Bos taurus GSK3A – [tau protein] kinase [A0A3Q1LJI4]

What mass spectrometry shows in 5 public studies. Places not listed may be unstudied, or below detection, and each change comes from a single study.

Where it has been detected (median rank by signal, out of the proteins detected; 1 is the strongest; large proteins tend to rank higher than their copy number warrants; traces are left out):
* sperm; rank 500 of 1700 (3 studies, 390 to 710)
* submandibular gland; rank 1600 of 3100 (1 study)
* kidney; rank 3500 of 5200 (1 study)